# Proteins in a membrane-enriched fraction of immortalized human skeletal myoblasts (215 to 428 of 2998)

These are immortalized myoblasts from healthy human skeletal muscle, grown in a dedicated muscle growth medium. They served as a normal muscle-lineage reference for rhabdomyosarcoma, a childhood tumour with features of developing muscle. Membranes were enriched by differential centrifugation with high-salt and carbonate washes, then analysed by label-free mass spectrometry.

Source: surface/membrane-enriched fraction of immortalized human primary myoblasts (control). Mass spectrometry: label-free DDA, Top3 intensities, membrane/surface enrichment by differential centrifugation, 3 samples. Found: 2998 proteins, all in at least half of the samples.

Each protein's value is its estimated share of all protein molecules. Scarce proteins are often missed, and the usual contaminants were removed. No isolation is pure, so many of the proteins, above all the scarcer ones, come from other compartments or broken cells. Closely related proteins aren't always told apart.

| Rank | Gene name | Amount (ppm) | Found in | Known location |
| --- | --- | --- | --- | --- |
| 215 | ALPL | 740 | 3/3 | cell membrane and extracellular vesicle membrane |
| 216 | GALNT2 | 740 | 3/3 | Golgi and secreted |
| 217 | TMEM165 | 740 | 3/3 | Golgi |
| 218 | TMEM109 | 730 | 3/3 | nucleus and endoplasmic reticulum |
| 219 | DAD1 | 730 | 3/3 | endoplasmic reticulum |
| 220 | PI4K2A | 730 | 3/3 | Golgi and membrane raft |
| 221 | RPS16 | 720 | 3/3 | cytoplasm and nucleus |
| 222 | LRP10 | 720 | 3/3 | membrane and coated pit |
| 223 | HNRNPH1 | 720 | 3/3 | nucleus and nucleoplasm |
| 224 | FKBP8 | 720 | 3/3 | mitochondrion |
| 225 | VSIR | 710 | 3/3 | cell membrane |
| 226 | IQGAP1 | 700 | 3/3 | cell membrane and nucleus |
| 227 | RPL14 | 690 | 3/3 | cytoplasm |
| 228 | RPS7 | 680 | 3/3 | cytoplasm and cytoskeleton |
| 229 | PDIA6 | 680 | 3/3 | endoplasmic reticulum and cell membrane |
| 230 | EIF4A1 | 680 | 3/3 | cytoplasm and perinuclear region |
| 231 | ATL3 | 680 | 3/3 | endoplasmic reticulum |
| 232 | IKBIP | 680 | 3/3 | endoplasmic reticulum |
| 233 | ECE1 | 680 | 3/3 | cell membrane |
| 234 | RPL23 | 670 | 3/3 | cytoplasm |
| 235 | MME | 670 | 3/3 | cell membrane |
| 236 | PLEC | 670 | 3/3 | cytoplasm and cytoskeleton |
| 237 | EIF3A | 670 | 3/3 | cytoplasm |
| 238 | STX7 | 670 | 3/3 | early endosome membrane |
| 239 | SORT1 | 660 | 3/3 | Golgi and endosome membrane |
| 240 | RFTN1 | 660 | 3/3 | cell membrane and cytoplasm |
| 241 | RAB5A | 660 | 3/3 | cell membrane and early endosome membrane |
| 242 | LRP1 | 660 | 3/3 | cell membrane and membrane |
| 243 | CDC42 | 660 | 3/3 | cell membrane and cytoplasm |
| 244 | RHOA | 660 | 3/3 | cell membrane and cytoplasm |
| 245 | VAMP5 | 660 | 3/3 | cell membrane and endomembrane system |
| 246 | IL6ST | 660 | 3/3 | cell membrane and secreted |
| 247 | PHB1 | 650 | 3/3 | mitochondrion and nucleus |
| 248 | APMAP | 650 | 3/3 | membrane |
| 249 | FLOT2 | 650 | 3/3 | cell membrane and membrane |
| 250 | SYT11 | 650 | 3/3 | cytoplasmic vesicle membrane and perikaryon |
| 251 | HMOX2 | 650 | 3/3 | microsome membrane and endoplasmic reticulum |
| 252 | TOP2A | 650 | 2/3 | cytoplasm and nucleus |
| 253 | FADS2 | 650 | 3/3 | endoplasmic reticulum |
| 254 | RPS24 | 640 | 3/3 | cytoplasm and nucleus |
| 255 | RPS20 | 630 | 3/3 | cytoplasm |
| 256 | DIPK2A | 630 | 3/3 | cytoplasmic vesicle and copi-coated vesicle |
| 257 | ANXA11 | 620 | 3/3 | cytoplasm and melanosome |
| 258 | NCSTN | 620 | 3/3 | membrane and cytoplasmic vesicle membrane |
| 259 | GJA1 | 620 | 3/3 | cell membrane and cell junction |
| 260 | RALA | 620 | 3/3 | cell membrane and cleavage furrow |
| 261 | TTYH3 | 620 | 3/3 | cell membrane |
| 262 | ANPEP | 620 | 3/3 | cell membrane |
| 263 | RAB11B/RAB11A | 620 | 3/3 | recycling endosome membrane and cytoplasmic vesicle |
| 264 | CLINT1 | 610 | 3/3 | cytoplasm and perinuclear region |
| 265 | RPS17 | 610 | 3/3 | cytoplasm and nucleus |
| 266 | PLXNB2 | 610 | 3/3 | cell membrane |
| 267 | ATP1B1 | 610 | 3/3 | cell membrane and apical cell membrane |
| 268 | ERLIN1 | 600 | 3/3 | endoplasmic reticulum |
| 269 | RAB5B | 600 | 3/3 | cell membrane and early endosome membrane |
| 270 | UGCG | 600 | 3/3 | Golgi |
| 271 | VPS35 | 600 | 3/3 | cytoplasm and membrane |
| 272 | MAP1B | 600 | 3/3 | cytoplasm and cytoskeleton |
| 273 | MFGE8 | 590 | 3/3 | membrane and secreted |
| 274 | RPS19 | 590 | 3/3 | cytoplasm and nucleus |
| 275 | PRAF2 | 590 | 3/3 | endosome membrane |
| 276 | IFITM3 | 580 | 3/3 | cell membrane and late endosome membrane |
| 277 | ITGA5 | 580 | 3/3 | cell membrane and cell junction |
| 278 | ANTXR2 | 580 | 3/3 | cell membrane and endoplasmic reticulum |
| 279 | CRIM1 | 580 | 3/3 | secreted and cell membrane |
| 280 | ENDOD1 | 580 | 3/3 | secreted |
| 281 | F3 | 580 | 3/3 | membrane and secreted |
| 282 | MATR3 | 580 | 3/3 | nucleus |
| 283 | RPS25 | 580 | 3/3 | cytoplasm |
| 284 | EGFR | 570 | 3/3 | cell membrane and endoplasmic reticulum |
| 285 | MYH14 | 570 | 3/3 |  |
| 286 | CALM3/CALM2/CALM1 | 570 | 3/3 | cytoplasm and cytoskeleton |
| 287 | ERLIN2 | 570 | 3/3 | endoplasmic reticulum |
| 288 | SLC1A5 | 570 | 3/3 | cell membrane and melanosome |
| 289 | TM9SF3 | 570 | 3/3 | membrane |
| 290 | YWHAE | 560 | 3/3 | nucleus and cytoplasm |
| 291 | AXL | 550 | 3/3 | cell membrane |
| 292 | GPX8 | 540 | 3/3 | membrane |
| 293 | TMED7 | 540 | 3/3 | endoplasmic reticulum and Golgi |
| 294 | GSN | 540 | 3/3 | cytoplasm and cytoskeleton |
| 295 | SEC61A1 | 540 | 3/3 | endoplasmic reticulum |
| 296 | ATP5PB | 540 | 3/3 | mitochondrion |
| 297 | MMP14 | 540 | 3/3 | cell membrane and melanosome |
| 298 | GYS1 | 530 | 3/3 |  |
| 299 | SLC2A3 | 530 | 3/3 | cell membrane and perikaryon |
| 300 | ANTXR1 | 530 | 3/3 | cell membrane and cell projection |
| 301 | SPTLC1 | 530 | 3/3 | endoplasmic reticulum |
| 302 | PPIB | 520 | 3/3 | virion and endoplasmic reticulum |
| 303 | P4HB | 520 | 3/3 | endoplasmic reticulum and melanosome |
| 304 | RRAS | 520 | 3/3 | cell membrane |
| 305 | ARL8B | 510 | 3/3 | late endosome membrane and lysosome |
| 306 | TM9SF4 | 510 | 3/3 | membrane and Golgi |
| 307 | EIF4A3 | 510 | 3/3 | nucleus and cytoplasm |
| 308 | SOAT1 | 510 | 3/3 | endoplasmic reticulum |
| 309 | ITM2C | 500 | 3/3 | lysosome and cell membrane |
| 310 | CORO1C | 500 | 3/3 | cell membrane and cell projection |
| 311 | NCL | 500 | 3/3 | nucleus and nucleolus |
| 312 | TUBB2A | 500 | 3/3 | cytoplasm and cytoskeleton |
| 313 | EDC4 | 500 | 3/3 | cytoplasm and p-body |
| 314 | RPS14 | 500 | 3/3 | cytoplasm and nucleus |
| 315 | ATP6V1B2 | 500 | 3/3 | apical cell membrane and melanosome |
| 316 | XRCC5 | 500 | 3/3 | nucleus and nucleolus |
| 317 | GOLT1B | 490 | 3/3 | Golgi |
| 318 | CD59 | 490 | 3/3 | cell membrane and secreted |
| 319 | FLNC | 480 | 3/3 | cytoplasm and membrane |
| 320 | PDCD6IP | 480 | 3/3 | cytoplasm and cytosol |
| 321 | RAB18 | 480 | 3/3 | endoplasmic reticulum and Golgi |
| 322 | DNAJC11 | 480 | 2/3 | mitochondrion |
| 323 | ENO1 | 470 | 3/3 | cytoplasm and cell membrane |
| 324 | SSR1 | 470 | 3/3 | endoplasmic reticulum |
| 325 | CPD | 470 | 3/3 | cell membrane |
| 326 | PGRMC2 | 470 | 3/3 | membrane and nucleus |
| 327 | MTDH | 470 | 3/3 | endoplasmic reticulum and nucleus |
| 328 | AHNAK | 470 | 3/3 | nucleus |
| 329 | ITGAV | 470 | 3/3 | cell membrane and cell junction |
| 330 | CFAP97 | 470 | 3/3 |  |
| 331 | MAN2A1 | 470 | 3/3 | Golgi |
| 332 | LDHA | 460 | 3/3 | cytoplasm |
| 333 | ILF2 | 460 | 3/3 | nucleus and nucleolus |
| 334 | SEPTIN9 | 460 | 3/3 | cytoplasm and cytoskeleton |
| 335 | FERMT2 | 460 | 3/3 | cytoplasm and cell cortex |
| 336 | COPA | 460 | 3/3 | cytoplasm and Golgi |
| 337 | SLC12A2 | 460 | 3/3 | basolateral cell membrane |
| 338 | RPL9 | 460 | 3/3 | cytoplasm |
| 339 | ADAM10 | 450 | 3/3 | cell membrane and Golgi |
| 340 | ANXA4 | 450 | 3/3 | zymogen granule membrane |
| 341 | SSR3 | 450 | 3/3 | endoplasmic reticulum |
| 342 | PBXIP1 | 450 | 3/3 | cytoplasm and cytoskeleton |
| 343 | PDGFRB | 450 | 3/3 | cell membrane and cytoplasmic vesicle |
| 344 | MYO1B | 450 | 3/3 |  |
| 345 | TMEM33 | 440 | 3/3 | endoplasmic reticulum and melanosome |
| 346 | MGAT1 | 440 | 3/3 | Golgi and cytoplasm |
| 347 | ARHGEF2 | 440 | 3/3 | cytoplasm and cytoskeleton |
| 348 | YWHAZ | 440 | 3/3 | cytoplasm and melanosome |
| 349 | HNRNPK | 440 | 3/3 | cytoplasm and nucleus |
| 350 | RANGAP1 | 440 | 3/3 | cytoplasm and nucleus |
| 351 | PABPC1 | 440 | 3/3 | cytoplasm and stress granule |
| 352 | CCDC47 | 430 | 3/3 | endoplasmic reticulum and rough endoplasmic reticulum membrane |
| 353 | MACF1 | 430 | 3/3 | cytoplasm and cytoskeleton |
| 354 | TMX3 | 430 | 3/3 | endoplasmic reticulum |
| 355 | PHB2 | 430 | 3/3 | mitochondrion and cytoplasm |
| 356 | RPL34 | 430 | 3/3 | cytoplasm and cytosol |
| 357 | LGALS3 | 430 | 3/3 | cytoplasm and nucleus |
| 358 | CCT3 | 430 | 3/3 | cytoplasm |
| 359 | ANXA7 | 420 | 3/3 |  |
| 360 | ITGA6 | 420 | 3/3 | cell membrane |
| 361 | SLC12A4 | 420 | 3/3 | cell membrane |
| 362 | STX8 | 420 | 3/3 | membrane |
| 363 | PLD3 | 420 | 3/3 | endoplasmic reticulum and lysosome |
| 364 | NOTCH2 | 420 | 3/3 | cell membrane and nucleus |
| 365 | EIF3L | 420 | 3/3 | cytoplasm |
| 366 | GNG12 | 420 | 3/3 | cell membrane |
| 367 | RER1 | 420 | 3/3 | Golgi |
| 368 | EHD4 | 410 | 3/3 | early endosome membrane and recycling endosome membrane |
| 369 | CPNE3 | 410 | 3/3 | nucleus and cytoplasm |
| 370 | GNAS | 410 | 3/3 | cell membrane |
| 371 | SERINC1 | 410 | 3/3 | endoplasmic reticulum |
| 372 | LAMP2 | 410 | 3/3 | lysosome and endosome membrane |
| 373 | GNB4 | 410 | 3/3 |  |
| 374 | RAB3B | 410 | 3/3 | cell membrane and Golgi |
| 375 | STOML2 | 410 | 3/3 | cell membrane and mitochondrion |
| 376 | CNP | 410 | 3/3 | membrane and melanosome |
| 377 | SLC20A2 | 400 | 3/3 | cell membrane and apical cell membrane |
| 378 | H3-7 | 400 | 3/3 | nucleus and chromosome |
| 379 | TRAM1 | 400 | 3/3 | endoplasmic reticulum |
| 380 | CDH13 | 400 | 3/3 | cell membrane and cytoplasm |
| 381 | CD9 | 400 | 3/3 | cell membrane and membrane |
| 382 | SPCS2 | 400 | 3/3 | endoplasmic reticulum |
| 383 | NCLN | 400 | 3/3 | endoplasmic reticulum |
| 384 | ASPH | 390 | 3/3 | endoplasmic reticulum and sarcoplasmic reticulum membrane |
| 385 | CAVIN3 | 390 | 2/3 | cytoplasm and membrane |
| 386 | SFXN3 | 390 | 3/3 | mitochondrion |
| 387 | OSTC | 390 | 3/3 | endoplasmic reticulum and membrane |
| 388 | GANAB | 380 | 3/3 | endoplasmic reticulum and Golgi |
| 389 | CSPG4 | 380 | 3/3 | cell membrane and apical cell membrane |
| 390 | ERP44 | 380 | 3/3 | endoplasmic reticulum |
| 391 | STK36 | 370 | 2/3 | cytoplasm and nucleus |
| 392 | SEC61G | 370 | 3/3 | endoplasmic reticulum |
| 393 | HLA-C | 370 | 3/3 | cell membrane and endoplasmic reticulum |
| 394 | TM9SF2 | 370 | 3/3 | endosome membrane and Golgi |
| 395 | SLC4A2 | 370 | 3/3 | apical cell membrane and basolateral cell membrane |
| 396 | SLC25A3 | 370 | 3/3 | mitochondrion |
| 397 | SNRNP200 | 370 | 3/3 | nucleus |
| 398 | CAND1 | 370 | 3/3 | cytoplasm and nucleus |
| 399 | RPL35A | 370 | 3/3 | cytoplasm |
| 400 | SUN2 | 370 | 3/3 | nucleus and endosome membrane |
| 401 | HADHA | 370 | 3/3 | mitochondrion |
| 402 | RPL30 | 370 | 3/3 | cytoplasm |
| 403 | GOLIM4 | 370 | 3/3 | Golgi and endosome membrane |
| 404 | HM13 | 360 | 3/3 | endoplasmic reticulum and membrane |
| 405 | TAX1BP1 | 360 | 3/3 | cytoplasm and mitochondrion |
| 406 | RAB8A | 360 | 3/3 | cell membrane and Golgi |
| 407 | RRAS2 | 360 | 3/3 | cell membrane and Golgi |
| 408 | LSS | 360 | 3/3 | endoplasmic reticulum |
| 409 | PRPF8 | 360 | 3/3 | nucleus |
| 410 | CCT7 | 360 | 3/3 | cytoplasm |
| 411 | EIF4G1 | 360 | 3/3 | cytoplasm and nucleus |
| 412 | RPS15A | 360 | 3/3 | cytoplasm and nucleus |
| 413 | CFL1 | 350 | 3/3 | nucleus and cytoplasm |
| 414 | MLEC | 350 | 3/3 | endoplasmic reticulum |
| 415 | ADGRE5 | 350 | 3/3 | cell membrane and secreted |
| 416 | ARL6IP1 | 350 | 3/3 | endomembrane system and endoplasmic reticulum |
| 417 | RPLP2 | 350 | 3/3 |  |
| 418 | ERGIC1 | 350 | 3/3 | endoplasmic reticulum and Golgi |
| 419 | VAPA | 350 | 3/3 | endoplasmic reticulum and cell membrane |
| 420 | CTNND1 | 350 | 3/3 | cell junction and adherens junction |
| 421 | TNFRSF10B | 350 | 3/3 | membrane |
| 422 | STX6 | 350 | 3/3 | Golgi and recycling endosome membrane |
| 423 | PFN1 | 350 | 3/3 | cytoplasm and cytoskeleton |
| 424 | PALLD | 350 | 3/3 | cytoplasm and cytoskeleton |
| 425 | PDIA4 | 340 | 3/3 | endoplasmic reticulum and melanosome |
| 426 | ANO10 | 340 | 3/3 | cell membrane |
| 427 | PGRMC1 | 340 | 3/3 | microsome membrane and smooth endoplasmic reticulum membrane |
| 428 | RAB21 | 340 | 3/3 | endoplasmic reticulum and Golgi |